Title: Plasma protease C1 inhibitor (Serping1), Mus musculus

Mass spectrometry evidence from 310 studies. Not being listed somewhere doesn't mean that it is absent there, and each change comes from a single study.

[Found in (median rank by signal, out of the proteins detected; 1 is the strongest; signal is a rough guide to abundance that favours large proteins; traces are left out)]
ascites	#78 of 1500 (2 studies, 66 to 91)
cerebrospinal fluid	#69 of 900 (8 studies, middle half 50 to 96)
efferent mesenteric lymph	#47 of 350 (1 study)
afferent mesenteric lymph	#47 of 330 (1 study)
synovial fluid	#120 of 2000 (1 study)
blood plasma	#60 of 440 (19 studies, middle half 54 to 70)
urine	#110 of 1300 (2 studies)
blood serum	#61 of 350 (7 studies, 41 to 66)
blood plasma (Mus musculus with Candida albicans)	#79 of 450 (1 study)
bronchoalveolar lavage fluid	#140 of 1100 (3 studies, 110 to 510)
feces (microbial community with Mus musculus)	#130 of 750 (1 study)
amniotic fluid	#130 of 530 (1 study)
peritoneal fluid	#70 of 160 (1 study)
calvaria	#410 of 4600 (1 study)
cecal submucosal edema	#440 of 2100 (1 study)
subcutaneous white adipose tissue	#780 of 6100 (3 studies, 660 to 1100)
gonadal adipose tissue	#880 of 6400 (1 study)
peripheral nerve	#600 of 2900 (1 study)
adipose tissue	#950 of 6500 (1 study)
sciatic nerve	#910 of 5500 (6 studies, 620 to 1400)
heart infarct border zone	#690 of 2900 (1 study)
brain interstitial fluid	#290 of 510 (1 study)
skin	#700 of 2700 (3 studies, 680 to 2900)
lung	#1100 of 6000 (16 studies, middle half 1000 to 1400)
subcutaneous adipose tissue	#1200 of 6200 (2 studies, 1100 to 1300)
kidney (Mus musculus with Mouse kidney parvovirus)	#710 of 2100 (1 study)
circle of Willis	#1000 of 4000 (1 study)
saliva	#840 of 2700 (1 study)
epididymal white adipose tissue	#1200 of 5500 (4 studies, 1000 to 1600)
neuroblastoma tumor	#1600 of 8200 (2 studies, 1100 to 2000)
fetal liver HSPCs	#1100 of 3800 (1 study)
visceral adipose tissue	#1400 of 6300 (2 studies, 1100 to 1800)
forearm bone	#1500 of 6400 (1 study)
pancreatic ductal adenocarcinoma xenograft (Homo sapiens with Mus musculus)	#1000 of 2800 (1 study)
gonadal white adipose tissue	#620 of 1000 (1 study)
diaphragm	#1500 of 6100 (1 study)
splenic red pulp macrophages	#1500 of 6400 (1 study)
thoracic aorta	#1700 of 7900 (1 study)
superior mesenteric artery	#1000 of 2400 (1 study)
brown adipose tissue	#1500 of 5000 (8 studies, middle half 1100 to 2200)
tendon	#1100 of 3000 (2 studies, 690 to 1600)
lung tumor	#1400 of 4400 (1 study)
aorta	#1300 of 3600 (5 studies, 940 to 2700)
mammary xenograft tumor (Homo sapiens with Mus musculus)	#1900 of 8100 (1 study)
small intestine	#1800 of 6900 (1 study)
bone marrow	#2000 of 7600 (2 studies, 1300 to 2600)
ovary	#1900 of 6900 (2 studies, 1800 to 2000)
paw skin	#1900 of 6900 (2 studies, 1600 to 2200)
cornea	#770 of 1100 (1 study)
macrophages	#1700 of 5500 (2 studies, 1400 to 2000)
mesangial cells	#1400 of 3500 (1 study)
heart left ventricle	#1700 of 5000 (3 studies, 1200 to 1700)
back skin dermis	#1000 of 1900 (1 study)
right atrium	#1700 of 5500 (2 studies, 1200 to 2200)
spleen	#2100 of 7500 (9 studies, middle half 1800 to 2900)
pulmonary artery smooth muscle cells	#1100 of 2200 (1 study)
left atrium	#1700 of 5300 (2 studies, 1200 to 2200)
forepaw	#1400 of 3500 (1 study)
kidney glomerulus	#2300 of 8800 (1 study)
muscle	#1500 of 3500 (1 study)
liver	#1800 of 5000 (80 studies, middle half 1500 to 2200)
left ventricle	#1800 of 4700 (6 studies, 1300 to 2900)
heart	#1600 of 3800 (26 studies, middle half 1400 to 1900)
femur	#2100 of 6200 (1 study)
abscess interface (Mus musculus with Staphylococcus aureus)	#1300 of 2200 (1 study)
hepatocytes	#2300 of 7100 (2 studies, 1800 to 2800)
pelvis	#2200 of 6100 (1 study)
colon	#2100 of 5700 (6 studies, 1600 to 3400)
back skin	#1700 of 3600 (1 study)
soleus muscle	#1900 of 4500 (6 studies, 1100 to 2900)
right ventricle	#2000 of 4800 (4 studies, 1300 to 2800)
muscle-tendon junction	#1700 of 3400 (1 study)
large intestine	#2500 of 7300 (1 study)
rectus femoris muscle	#1600 of 2700 (1 study)
ear dermis	#1400 of 2000 (1 study)
skeletal muscle	#1900 of 3700 (10 studies, middle half 1600 to 2300)
pancreatic islets	#2400 of 5900 (5 studies, 1500 to 3100)
reprogrammed hepatocytes	#1900 of 3800 (1 study)
intestine	#2500 of 6000 (4 studies, 1300 to 3700)
kidney	#2500 of 5700 (21 studies, middle half 2000 to 3000)
testis	#2600 of 6200 (6 studies, 1400 to 3700)
stomach	#3000 of 7700 (3 studies, 2400 to 4000)
primary hepatocytes	#2500 of 4900 (2 studies, 1900 to 3000)
dorsal root ganglion	#3100 of 7900 (3 studies, 1600 to 3100)
bloodstream-form parasites (Trypanosoma brucei brucei with Mus musculus)	#2600 of 5300 (1 study)
quadriceps muscle	#2300 of 4200 (2 studies, 2000 to 2500)
gastrocnemius muscle	#2600 of 4700 (2 studies, 2500 to 2700)
alveolar macrophages	#2400 of 4000 (1 study)
pancreas	#3300 of 7400 (2 studies, 2900 to 3700)
jejunum	#3400 of 7600 (2 studies, 2300 to 4500)
peritoneal macrophages	#3500 of 6800 (1 study)
colon (Mus musculus with Citrobacter rodentium)	#2900 of 4700 (1 study)
glomerulus	#3100 of 5200 (4 studies, 1700 to 3900)
cecum	#2800 of 4200 (1 study)
pericytes	#3100 of 5000 (1 study)
gonadal white adipocytes	#3900 of 7600 (1 study)
liver endothelial cells	#2900 of 4100 (1 study)
hippocampus	#3800 of 6800 (1 study)
ileum	#3600 of 6100 (1 study)
colon epithelial cells	#3900 of 7300 (2 studies, 3400 to 4500)
cardiomyocytes	#3500 of 5500 (1 study)
spinal cord	#4000 of 6900 (1 study)
proximal colon	#4000 of 5900 (1 study)
distal colon	#4000 of 6000 (1 study)
embryo	#3900 of 5700 (1 study)
glomeruli	#5200 of 9700 (1 study)
thymus	#4800 of 7900 (2 studies, 4200 to 5400)
cortex	#4500 of 6700 (1 study)
brain	#5100 of 7900 (6 studies, 2300 to 6800)

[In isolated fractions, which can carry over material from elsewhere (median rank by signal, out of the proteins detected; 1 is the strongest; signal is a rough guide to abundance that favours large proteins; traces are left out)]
reprogrammed hepatocytes, culture medium	#17 of 1700 (1 study)
cerebrospinal fluid, depleted of abundant proteins	#20 of 220 (1 study)
blood serum, glycoprotein enrichment	#39 of 600 (1 study)
blood plasma, depleted of abundant proteins	#24 of 150 (2 studies, 18 to 30)
primary hepatocytes, culture medium	#120 of 2900 (1 study)
blood serum, depleted of abundant proteins	#69 of 740 (5 studies, 26 to 160)
pancreatic stellate cells, culture medium	#43 of 260 (1 study)
blood plasma, extracellular vesicles	#110 of 1700 (2 studies, 69 to 160)
blood serum, HDL	#93 of 610 (1 study)
brain endothelial cells, extracellular vesicles	#290 of 4900 (1 study)
astrocytes, culture medium	#380 of 3400 (1 study)
blood serum, VLDL	#250 of 960 (1 study)
liver, extracellular matrix	#530 of 2800 (1 study)
cortical cultures, culture medium	#560 of 2500 (1 study)
lung, soluble fraction	#520 of 1900 (1 study)
gonadal white adipocytes, culture medium	#1100 of 6900 (1 study)
gastrocnemius muscle, soluble fraction	#1300 of 4300 (1 study)
heart left ventricle, soluble fraction	#1500 of 5500 (1 study)
lung, nuclear extract	#2200 of 7400 (1 study)

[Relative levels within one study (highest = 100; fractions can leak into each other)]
mesangial cells 100
liver 100, kidney 66, brain 32
tendon 100, skeletal muscle 20, muscle-tendon junction 17
liver 100, kidney 73, brain 33
subcutaneous white adipose tissue 100, gonadal adipose tissue 65, lung 63, heart 56, down to brain 8
sciatic nerve 100, paw skin 22, dorsal root ganglion 14, dorsal spinal cord 2

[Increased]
amniotic fluid of mouse fetuses | day 15 vs day 13 | 1.7-fold (n=3)
aorta arch of adult male Ldlr-/- mice | high-fat diet vs normal chow diet | 1.9-fold (n=5)
B cells purified from lymph nodes of adult C57BL/6 mice | anti-CD40 (40 h) vs naive | 1.8-fold (n=3)
blood plasma of C57BL/6J wild-type mice | Candida albicans infection vs naive, in wild-type mice | 1.8-fold (n=6)
blood plasma of 8-week-old C57BL/6J wild-type mice | yeast infection (72 h) vs naive, in wild-type mice | 1.8-fold (n=6)
serum of adult male DBA/2 mice | malaria-associated ARDS at 7 days post-infection vs uninfected control | 2.2-fold (n=4)
serum of adult male DBA/2 mice | malaria-associated ARDS at 9 days post-infection vs uninfected control | 1.7-fold (n=4)
TCA/acetone-precipitated serum of adult male DBA/2 mice | malaria-associated ARDS at 7 days post-infection vs uninfected control | 1.6-fold (n=4)
TCA/acetone-precipitated serum of adult male DBA/2 mice | malaria-associated ARDS at 9 days post-infection vs uninfected control | 1.6-fold (n=4)
tibial bone marrow of adult male C57BL/6JCrl mice | adenine-induced chronic kidney disease vs control diet, both vehicle-treated | 1.5-fold (n=5)
bronchoalveolar lavage fluid of mice after intratracheal instillation | carbon black (162 µg, day 1) vs vehicle control | 12-fold (n=3)
cerebrospinal fluid of mice | A30P alpha-synuclein transgenic vs wild type, at 18 months of age | 1.9-fold (n=6)
decellularized extracellular matrix of colon from mice | DSS colitis day 10 vs healthy | 2-fold (n=5)
decellularized extracellular matrix of colon from mice | DSS colitis day 80 vs healthy | 2.1-fold (n=5)
distal colon of mice | treated vs untreated | 2.4-fold (n=8)
isolated glomeruli from kidneys of mice | nephrin immunization vs PBS control | 2.2-fold (n=6)
kidney of adult mice | unilateral ureteral obstruction vs sham operation | 58-fold (n=5)
kidney of adult male C57BL/6 mice | sepsis-associated acute kidney injury vs sepsis without kidney injury, both 24 h after LPS | 2.2-fold (n=6)
kidney of male mice | ischemia-reperfusion injury vs sham, both on control diet | 1.6-fold (n=3)
kidney of male mice | ischemia-reperfusion injury vs sham, both on methionine-deprived diet | 1.5-fold (n=3)
liver of mice | HPRT1 DsiRNA lipid nanoparticles vs no lipid nanoparticles, wild type | 3.5-fold (n=3)
liver of adult male CD2F1 mice | C26 tumour-bearing cachexia vs PBS control, both vehicle-treated | 1.8-fold (n=4)
lungs of 22-week-old C57BL/6J mice | H5N1 NS1 mutant (7 d) vs mock | 5.2-fold (n=3)
lung of adult male C57BL/6 mice | LPS vs saline control | 2.3-fold (n=3)
lung tissue of mice | bleomycin vs saline, in Vcan heterozygous mice | 2.5-fold (n=3)
lung of adult C57BL/6J mice | bleomycin (21 days) vs PBS, in wild type | 1.8-fold (n=3)
pancreas of mice | cerulein-induced acute pancreatitis vs sham | 2.8-fold (n=6)
pancreatic islets of female mice | beta-cell Vps41 knockout vs floxed control | 1.9-fold (n=3)
proximal colon of mice | treated vs untreated | 2.9-fold (n=8)
right ventricle of mice | Pkp2 conditional knockout vs control | 1.6-fold (n=5)
skin of mice | skin incision vs sham | 2.1-fold (n=3)
superior mesenteric artery of 14-week-old mice | smooth muscle-specific LRP1 knockout vs wild type | 4.3-fold (n=4)
tears of adult female mice | corneal abrasion (18 h) vs basal, in Pax6+/- mutant mice | 8.3-fold (n=5)
testis of 11-month-old male mice | human aromatase overexpression (AROM+) vs wild type | 3.8-fold (n=3)
testis of six-week-old male C57 mice | NHWD870 (4 mg/kg, 3 weeks) vs untreated | 1.6-fold (n=3)
24 h urine collections from adult LRP2(fl/fl);apoE-Cre mice | proximal tubule megalin deletion vs Cre-negative control, before cardiac arrest and CPR | 4.6-fold (n=2)

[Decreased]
CD19+ B cells sorted from lymph nodes of adult C57BL/6 mice | LPS and IL-4 (24 h) vs naive | 1.7-fold (n=3)
B cells purified from lymph nodes of adult C57BL/6 mice | anti-CD40 + IL-4 (40 h) vs naive | 13-fold (n=3)
B cells purified from lymph nodes of adult C57BL/6 mice | anti-IgM (40 h) vs naive | 4.1-fold (n=3)
B cells purified from lymph nodes of adult C57BL/6 mice | anti-IgM + anti-CD40 (40 h) vs naive | 4-fold (n=3)
B cells purified from lymph nodes of adult C57BL/6 mice | anti-IgM + anti-CD40 + IL-4 (40 h) vs naive | 12-fold (n=3)
small extracellular vesicles from mouse brain endothelial cells | 1 µM angiotensin II vs control | 1.7-fold (n=3)
medium conditioned for 24 h by gonadal white adipose tissue adipocytes from high-fat-diet-fed mice | medium from Atg7 knockout adipocytes vs medium from wild type adipocytes, both on high-fat diet | 2.9-fold (n=4)
conditioned medium (secretome) of cultured wild-type mouse hepatocytes | TGFB1 vs untreated, in wild-type hepatocytes | 2-fold (n=4)
conditioned medium (secretome) of cultured c-Rel knockout mouse hepatocytes | TGFB1 vs untreated, in c-Rel knockout hepatocytes | 2.1-fold (n=4)
ultrapure mitochondria isolated from liver of adult male C57BL/6N mice on a chow diet | IMT vs vehicle, both on a chow diet | 1.8-fold (n=3)
liver of mice | liver-specific Lonp1 knockout vs wild type | 3-fold (n=3)
lung of adult C57BL/6J mice | Adh5 knockout vs wild type, both bleomycin-treated | 1.7-fold (n=3)
mouse macrophages in culture | Neisseria OMVs (50 µg/mL, 24 h) vs PBS | 2-fold (n=3)
cultured NG2-positive pericytes from mouse skin | siRNA knockdown vs negative control siRNA | 1.8-fold (n=3)
subcutaneous white adipose tissue of male C57BL/6J mice | cold (5 °C) vs thermoneutral (30 °C), 3 weeks | 1.5-fold (n=5)

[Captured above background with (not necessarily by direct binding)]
streptavidin pull-downs of blood plasma from mice with hepatocyte-targeted AAV-TBG TurboID | ER-targeted TurboID vs control AAV | 2.6-fold (n=3)
anti-human alpha-1 antitrypsin immunoprecipitates from livers of male C57BL/6J mice | anti-Z-AAT immunoprecipitation in PiZ mice vs in wild-type mice | 42-fold (n=4)

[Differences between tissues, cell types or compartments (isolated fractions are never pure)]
Mus musculus | dorsal spinal cord vs dorsal root ganglia | 5.6-fold lower (n=6)
Mus musculus | kidney vs brain | 2.1-fold higher (n=2)
Mus musculus | kidney vs brain | 2.2-fold higher (n=2)
Mus musculus nuclear extract | kidney vs liver, ZT7 | 2.7-fold lower (n=3)
Mus musculus nuclear extract | kidney vs liver, ZT10 | 2-fold lower (n=3)
Mus musculus | liver vs brain | 3.2-fold higher (n=2)
Mus musculus | liver vs brain | 3-fold higher (n=2)
Mus musculus nuclear extract | lung vs liver, ZT7 | 1.7-fold higher (n=3)
heart tissue of mice | right atrium vs right ventricle | 1.8-fold higher (n=3)
Mus musculus T-cell blasts | exosomes vs parental cell lysate | quantified only in CD8 exosomes (n=3)
soleus muscle of mice, dissected into parts | tendon vs central muscle | 4.7-fold higher (n=4)
soleus muscle of mice, dissected into parts | tendon vs muscle-tendon junction | 5-fold higher (n=4)

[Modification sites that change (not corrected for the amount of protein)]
S109 O-GalNAc glycosylation (P97290): submandibular gland of six-month-old female mice | Galnt3 knockout vs wild type | 1.6-fold higher (n=2)
S109 O-GalNAc glycosylation (P97290): submandibular gland of six-month-old male mice | Galnt3 knockout vs wild type | 2.2-fold lower (n=2)
S30 O-GalNAc glycosylation (P97290): submandibular gland of six-month-old male mice | Galnt3 knockout vs wild type | 1.4-fold lower (n=2)
S41 phosphorylation (P97290): liver of mice | CIDD-0150612 vs vehicle, both on a high-fat diet with insulin challenge | 1.9-fold higher (n=9)
T123 O-GalNAc glycosylation (P97290): submandibular gland of six-month-old male mice | Galnt3 knockout vs wild type | 1.4-fold lower (n=2)
T124 O-GalNAc glycosylation (P97290): submandibular gland of six-month-old male mice | Galnt3 knockout vs wild type | 1.5-fold lower (n=2)
T31 O-GalNAc glycosylation (P97290): submandibular gland of six-month-old male mice | Galnt3 knockout vs wild type | 1.8-fold lower (n=2)